# CD63 antigen (CD63), Homo sapiens (entries 1 to 235 of 941)

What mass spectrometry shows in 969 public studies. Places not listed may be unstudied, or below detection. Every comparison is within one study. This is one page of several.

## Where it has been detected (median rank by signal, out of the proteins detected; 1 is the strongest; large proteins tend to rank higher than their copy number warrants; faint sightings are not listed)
  IMR-90 cells; no. 11 of 7500 (1 study)
  valve interstitial cells; no. 26 of 7600 (1 study)
  osteoblasts; no. 36 of 7100 (1 study)
  cultured adipocytes; no. 44 of 6000 (1 study)
  3D bone model; no. 38 of 3300 (1 study)
  hTERT-BJ-5ta fibroblasts; no. 40 of 2300 (1 study)
  skin mast cells; no. 98 of 2900 (1 study)
  hepatic stellate cells; no. 150 of 6400 (1 study)
  adipose tissue mast cells; no. 120 of 3000 (1 study)
  kidney endothelial cells; no. 220 of 8500 (1 study)
  lung endothelial cells; no. 230 of 8500 (1 study)
  retinal pigment epithelium; no. 210 of 7100 (1 study)
  HFF-1 cells; no. 170 of 4700 (4 studies, 130 to 820)
  liver endothelial cells; no. 230 of 8400 (1 study)
  saliva (microbial community with Homo sapiens); no. 99 of 1400 (1 study)
  endothelial colony forming cells; no. 250 of 8300 (1 study)
  brain endothelial cells; no. 260 of 8500 (1 study)
  blood neutrophils; no. 170 of 3500 (10 studies, middle half 120 to 380)
  cardiac endothelial cells; no. 270 of 8400 (1 study)
  microglia; no. 250 of 7200 (1 study)
  OMM2.5 cells; no. 170 of 3400 (1 study)
  CuFi-5 cells; no. 180 of 3700 (1 study)
  WM239A cells; no. 280 of 7200 (1 study)
  blood outgrowth endothelial cells; no. 310 of 8300 (1 study)
  HFF-1 cells (Homo sapiens with Monkeypox virus); no. 190 of 3000 (1 study)
  temporal artery; no. 220 of 4200 (1 study)
  occipital artery; no. 230 of 4200 (1 study)
  gingival fibroblasts (Homo sapiens with Human alphaherpesvirus 1); no. 260 of 5200 (1 study)
  cholangiocytes; no. 320 of 7500 (1 study)
  HEL cells; no. 280 of 5500 (1 study)
  SK-MEL-2 cells; no. 310 of 6600 (1 study)
  neutrophils; no. 210 of 2900 (5 studies, 150 to 520)
  kidney tubular epithelial cells; no. 380 of 9200 (1 study)
  metastatic pancreatic ductal adenocarcinoma tumor; no. 340 of 7000 (1 study)
  prostate cancer organoids; no. 360 of 7100 (1 study)
  patient-derived tumoroids; no. 370 of 6600 (1 study)
  RMG-1 cells; no. 230 of 2500 (1 study)
  vertebral bone marrow; no. 130 of 760 (1 study)
  intracellular in epithelial cells (Pseudomonas aeruginosa with Homo sapiens); no. 320 of 4200 (1 study)
  feces; no. 120 of 610 (1 study)
  sputum; no. 230 of 2200 (2 studies, 100 to 370)
  A549-ACE2 cells (Homo sapiens with Severe acute respiratory syndrome-related coronavirus); no. 380 of 5700 (1 study)
  CaOV3 cells; no. 360 of 5000 (1 study)
  DAOY cells; no. 440 of 7000 (1 study)
  Calu-3 cells; no. 460 of 7400 (2 studies, 330 to 580)
  liver metastasis; no. 450 of 7000 (1 study)
  aortic endothelial cells; no. 420 of 6100 (2 studies, 250 to 590)
  A375R cells; no. 410 of 5600 (1 study)
  pericytes (Homo sapiens with Severe acute respiratory syndrome coronavirus 2); no. 440 of 6500 (1 study)
  glioma stem cells; no. 460 of 7000 (3 studies, 280 to 1200)
  low-density neutrophils; no. 320 of 3200 (1 study)
  Ewing sarcoma cells; no. 490 of 7300 (1 study)
  WI-38 cells; no. 290 of 2500 (1 study)
  BT-549 cells; no. 490 of 7000 (3 studies, 220 to 1500)
  BE(2)-C cells; no. 500 of 7400 (1 study)
  LX-2 cells; no. 510 of 7300 (2 studies, 230 to 800)
  stem cell-derived islets; no. 410 of 4700 (1 study)
  iPSC-derived astrocytes; no. 500 of 6800 (3 studies, 210 to 1800)
  MFM223 and MDA-MB-231 cells; no. 510 of 6900 (1 study)
  skin fibroblasts; no. 400 of 4300 (6 studies, 100 to 1000)
  iPSC-derived macrophages; no. 410 of 4500 (4 studies, 130 to 1400)
  KGN cells; no. 400 of 4100 (3 studies, 140 to 610)
  SK-MEL-28 cells; no. 530 of 7000 (2 studies, 130 to 940)
  HFF-1 cells (Homo sapiens with Human betaherpesvirus 5); no. 460 of 5100 (1 study)
  peripheral blood mononuclear cells; no. 440 of 4500 (2 studies, 400 to 480)
  cytotrophoblast progenitor cells; no. 360 of 2900 (1 study)
  JHOC-5 cells; no. 550 of 6900 (2 studies, 190 to 910)
  lung tumor; no. 550 of 6600 (3 studies, 340 to 640)
  amniotic fluid cells; no. 320 of 2200 (2 studies, 190 to 450)
  proximal tubular epithelial cells; no. 540 of 6400 (1 study)
  bile duct; no. 460 of 4600 (1 study)
  SK-HEP-1 cells; no. 420 of 3600 (1 study)
  thoracic aorta; no. 570 of 6800 (1 study)
  OMM2.3 cells; no. 410 of 3300 (1 study)
  AMO-1 cells; no. 520 of 5300 (1 study)
  pericytes (Homo sapiens with Human immunodeficiency virus 1 with Severe acute respiratory syndrome coronavirus 2); no. 590 of 6500 (1 study)
  hESC-derived organoids; no. 630 of 7200 (1 study)
  exocrine pancreas; no. 580 of 5800 (2 studies, 310 to 850)
  foreskin fibroblasts; no. 550 of 5100 (2 studies, 140 to 950)
  dermal fibroblasts; no. 570 of 5300 (10 studies, middle half 190 to 780)
  iPSC-derived dopaminergic neurons; no. 730 of 8800 (1 study)
  UMRC-2 cells; no. 380 of 2400 (1 study)
  lung microvascular endothelial cells; no. 550 of 4600 (1 study)
  NCI-H660 cells; no. 800 of 9500 (1 study)
  HUVEC; no. 660 of 6300 (6 studies, 270 to 1900)
  hepatocyte-like cells; no. 480 of 3300 (1 study)
  bone marrow mesenchymal progenitor cells; no. 500 of 3500 (1 study)
  articular chondrocytes; no. 540 of 4000 (2 studies, 110 to 970)
  liver sinusoidal endothelial cells; no. 720 of 6800 (1 study)
  SK-MEL-147 cells; no. 790 of 8000 (1 study)
  hCMEC/D3 cells; no. 670 of 5500 (2 studies, 280 to 1100)
  vertebra; no. 690 of 5700 (1 study)
  bone marrow mesenchymal stem cells; no. 590 of 4000 (3 studies, 490 to 2400)
  giant cell tumor of bone cells; no. 790 of 7000 (1 study)
  fibroblasts; no. 720 of 5700 (6 studies, 100 to 4000)
  colon goblet cells; no. 790 of 6800 (1 study)
  T-REx-293 cells; no. 910 of 8900 (1 study)
  MRC-5 cells; no. 580 of 3600 (2 studies, 360 to 800)
  SW620 cells; no. 800 of 6800 (3 studies, 690 to 1100)
  EBC-1 cells; no. 810 of 7100 (1 study)
  saliva; no. 270 of 740 (3 studies, 260 to 480)
  tear fluid; no. 480 of 2400 (5 studies, 250 to 970)
  bone marrow; no. 610 of 3800 (2 studies, 310 to 920)
  MRC-5 cells (Homo sapiens with Simian adenovirus Y25 with Severe acute respiratory syndrome coronavirus 2); no. 790 of 5900 (1 study)
  iPSC-derived midbrain dopaminergic neurons; no. 860 of 6800 (2 studies, 730 to 1000)
  choroid plexus organoids; no. 830 of 6300 (1 study)
  pancreatic ductal adenocarcinoma cells; no. 400 of 1400 (1 study)
  pancreatic islets; no. 720 of 4700 (3 studies, 330 to 800)
  LS174T cells; no. 820 of 6000 (1 study)
  HGEK-16 gingival keratinocytes (Homo sapiens with Aggregatibacter aphrophilus with Aggregatibacter actinomycetemcomitans); no. 620 of 3300 (1 study)
  skull; no. 780 of 5100 (1 study)
  N/TERT-1 keratinocytes; no. 900 of 6900 (1 study)
  seminal plasma; no. 300 of 780 (1 study)
  bronchoalveolar lavage fluid; no. 400 of 1400 (2 studies, 240 to 560)
  iPSC-derived cardiomyocyte differentiation culture; no. 720 of 4400 (1 study)
  HGEK-16 gingival keratinocytes (Homo sapiens with Aggregatibacter aphrophilus); no. 630 of 3300 (1 study)
  aortic valve; no. 680 of 3800 (1 study)
  U-87 MG cells; no. 950 of 7400 (3 studies, 680 to 4400)
  endometrial stromal cells; no. 400 of 1300 (1 study)
  bone marrow mesenchymal stromal cells; no. 770 of 4800 (2 studies, 73 to 1500)
  THP-1 macrophages; no. 700 of 4000 (8 studies, middle half 430 to 1200)
  HGEK-16 gingival keratinocytes (Homo sapiens with Aggregatibacter actinomycetemcomitans); no. 640 of 3300 (1 study)
  coronary artery smooth muscle cells; no. 690 of 3800 (1 study)
  2-cell embryo; no. 880 of 6100 (1 study)
  BLM cells; no. 1000 of 7700 (1 study)
  mesenchymal stem cells; no. 660 of 3300 (3 studies, 170 to 3000)
  adipose-derived stem cells; no. 630 of 3100 (1 study)
  pancreatic neuroendocrine neoplasm; no. 960 of 7000 (1 study)
  stool; no. 220 of 370 (1 study)
  UPMD2 cells; no. 650 of 3200 (1 study)
  HGEK-16 gingival keratinocytes; no. 640 of 3100 (1 study)
  pelvis; no. 860 of 5400 (1 study)
  sperm; no. 820 of 5000 (5 studies, 300 to 2000)
  H1944 cells; no. 600 of 2700 (1 study)
  bronchial epithelial cells (Homo sapiens with Severe acute respiratory syndrome coronavirus 2); no. 860 of 5400 (1 study)
  sweat; no. 360 of 920 (2 studies)
  bone marrow stromal cells; no. 630 of 2800 (2 studies, 81 to 1200)
  gastric cancer cell lines; no. 1000 of 7500 (1 study)
  intestinal organoid monolayers (Homo sapiens with microbial community); no. 960 of 6300 (1 study)
  LGG275 astrocytoma cells; no. 880 of 5300 (1 study)
  LPS141 cells; no. 990 of 6600 (1 study)
  A549 cells (Homo sapiens with Severe acute respiratory syndrome coronavirus 2); no. 900 of 5500 (2 studies, 440 to 1400)
  T24 cells; no. 930 of 5700 (3 studies, 710 to 1500)
  liver microtissues; no. 450 of 1300 (1 study)
  H441 cells; no. 1100 of 7600 (3 studies, 840 to 3500)
  keratinocytes; no. 790 of 4000 (3 studies, 620 to 950)
  uterine fluid; no. 620 of 2400 (1 study)
  lentoid bodies; no. 1200 of 8700 (1 study)
  myocardium; no. 990 of 6000 (1 study)
  AC16 cells; no. 1100 of 6500 (2 studies, 540 to 1600)
  Calu-3 cells (Homo sapiens with Severe acute respiratory syndrome coronavirus 2); no. 1100 of 7400 (4 studies, 380 to 4100)
  HPNE cells; no. 930 of 4900 (1 study)
  monocyte-derived macrophages; no. 1000 of 5700 (7 studies, 41 to 1600)
  iPSC-derived astrocytes (Homo sapiens with JC polyomavirus); no. 1200 of 7600 (1 study)
  Ishikawa cells; no. 850 of 3900 (1 study)
  bronchial epithelial cells (Homo sapiens with Severe acute respiratory syndrome-related coronavirus); no. 1000 of 5400 (1 study)
  pancreatic tumor; no. 1200 of 7600 (3 studies, 1000 to 1300)
  Tig120 fibroblasts; no. 810 of 3500 (1 study)
  myotubes; no. 830 of 3700 (2 studies, 300 to 1400)
  aortic smooth muscle cells; no. 1000 of 5300 (1 study)
  THP-1 cells; no. 1000 of 5500 (14 studies, middle half 620 to 1600)
  SK-N-BE(2) cells; no. 1200 of 6800 (2 studies, 510 to 1800)
  LS1034 cells; no. 1200 of 7900 (1 study)
  HT-29 cells; no. 1200 of 7500 (5 studies, 410 to 4500)
  cardiac fibroblasts; no. 790 of 3200 (2 studies, 540 to 1000)
  macrophages; no. 840 of 3600 (2 studies, 240 to 1400)
  iPSC-derived cardiomyocytes; no. 1100 of 6100 (6 studies, 280 to 1800)
  ovarian tumor; no. 1200 of 7300 (3 studies, 620 to 1800)
  U2OS cells; no. 1100 of 5700 (10 studies, middle half 980 to 1600)
  PC-3 cells; no. 1200 of 7200 (6 studies, 200 to 1700)
  Huh7 cells (Homo sapiens with SARS coronavirus); no. 1200 of 6500 (1 study)
  H460 cells; no. 1200 of 6500 (1 study)
  vertebra bone marrow; no. 1100 of 5400 (1 study)
  NCI-H292 cells; no. 1100 of 6000 (1 study)
  esophagus; no. 1100 of 5800 (3 studies, 69 to 3200)
  trophectoderm stem cells; no. 810 of 3000 (1 study)
  OVSAHO cells; no. 1000 of 5000 (1 study)
  astrocytes (Homo sapiens with Human immunodeficiency virus 1 with Severe acute respiratory syndrome coronavirus 2); no. 1100 of 5600 (1 study)
  1BR3-hTERT cells; no. 1300 of 7400 (1 study)
  germinal vesicle oocytes; no. 1200 of 6000 (1 study)
  platelets; no. 890 of 3500 (5 studies, 600 to 1300)
  NB1 cells; no. 1400 of 8300 (2 studies, 930 to 1800)
  thrombus; no. 520 of 1200 (1 study)
  bronchial epithelial cells; no. 1000 of 4600 (2 studies, 920 to 1100)
  urine; no. 630 of 1700 (6 studies, 180 to 980)
  Huh7 cells (Homo sapiens with Severe acute respiratory syndrome coronavirus 2); no. 1300 of 7600 (1 study)
  blood; no. 880 of 3400 (1 study)
  ARPE-19 cells; no. 1200 of 6600 (2 studies, 460 to 2000)
  ML-2 cells; no. 1200 of 5800 (1 study)
  interventricular septum; no. 1100 of 5400 (1 study)
  intestine; no. 720 of 2200 (1 study)
  umbilical vein endothelial cells; no. 1200 of 5900 (3 studies, 980 to 3400)
  cerebral thrombus; no. 360 of 530 (1 study)
  HCCLM3 cells; no. 1200 of 5800 (1 study)
  colorectal tumor; no. 1300 of 7000 (2 studies)
  MDA-MB-415 cells; no. 1000 of 4000 (1 study)
  DLD-1 cells; no. 1500 of 8900 (3 studies, 860 to 1800)
  PSN1 cells; no. 1500 of 8900 (1 study)
  MUTZ-3 cells; no. 1000 of 4200 (1 study)
  placenta; no. 640 of 1600 (1 study)
  skin-derived mast cells; no. 1000 of 4100 (1 study)
  HPAF-II cells; no. 950 of 3400 (2 studies, 920 to 980)
  differentiated neural progenitor cells; no. 1300 of 5900 (1 study)
  iPSC-derived endothelial cells; no. 1400 of 6700 (1 study)
  2102Ep cells; no. 930 of 3200 (1 study)
  vitreous humor; no. 390 of 560 (1 study)
  SNU-387 cells; no. 1300 of 6300 (2 studies, 690 to 1900)
  inner limiting membrane; no. 430 of 670 (1 study)
  Hs 578T cells; no. 1300 of 5800 (1 study)
  subcutaneous adipose tissue; no. 1100 of 3900 (3 studies, 970 to 1300)
  pelvis bone marrow; no. 1300 of 5500 (1 study)
  tonsil; no. 1200 of 5000 (1 study)
  A549-ACE2 cells; no. 1300 of 5700 (3 studies, 340 to 2700)
  Mono-Mac-6 cells; no. 1400 of 6000 (1 study)
  pericytes; no. 1400 of 6500 (1 study)
  diffuse intrinsic pontine glioma cells; no. 900 of 2600 (1 study)
  SK-OV-3 cells; no. 1200 of 4900 (2 studies, 950 to 1500)
  intermediate monocytes; no. 1100 of 4100 (1 study)
  lung; no. 1700 of 8800 (3 studies, 1000 to 1700)
  MelJuSo cells; no. 1500 of 6700 (1 study)
  adipocytes; no. 1100 of 3700 (2 studies, 440 to 1800)
  olfactory neuroepithelial cells; no. 970 of 2900 (1 study)
  pleura; no. 1300 of 5500 (1 study)
  glioblastoma cells; no. 1300 of 5000 (6 studies, 450 to 3700)
  epiretinal membrane; no. 620 of 1200 (1 study)
  PL-21 cells; no. 1400 of 5700 (1 study)
  glioblastoma stem cells; no. 1000 of 2900 (2 studies, 620 to 1400)
  Merkel cell carcinoma xenograft tumor (Homo sapiens with Mus musculus); no. 1900 of 11000 (1 study)
  monocytes (Homo sapiens with Zika virus); no. 990 of 2800 (1 study)
  HaCaT cells; no. 1700 of 8400 (3 studies, 460 to 2500)
  induced neurons; no. 1700 of 8700 (2 studies, 1600 to 1900)
  Huh7 cells (Homo sapiens with MERS coronavirus); no. 1600 of 6900 (1 study)
  iPSC-derived microglia; no. 1300 of 4800 (4 studies, 710 to 3900)
  H1299 cells; no. 1600 of 7500 (2 studies, 650 to 2600)
  MOLM-13 cells; no. 1600 of 7600 (2 studies, 1100 to 2200)